## Plasmodium falciparum VFT protein (PF3D7_0606800)

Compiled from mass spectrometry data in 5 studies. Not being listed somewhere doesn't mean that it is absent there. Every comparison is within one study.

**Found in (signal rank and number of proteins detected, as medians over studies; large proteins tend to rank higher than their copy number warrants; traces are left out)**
  gametocytes	rank 860 of 4300 (1 study)
  cultured cells (Plasmodium falciparum with Homo sapiens)	rank 760 of 2500 (1 study)
  asexual blood stage (Plasmodium falciparum with Homo sapiens)	rank 1200 of 5900 (1 study)
  cultured cells	rank 1000 of 3800 (2 studies, 850 to 1200)

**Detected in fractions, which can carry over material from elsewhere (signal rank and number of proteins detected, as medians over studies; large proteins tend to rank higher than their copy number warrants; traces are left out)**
  gametocytes, 25-35% sucrose fraction	rank 240 of 1600 (1 study)
  gametocytes, 35-45% sucrose fraction	rank 470 of 1700 (1 study)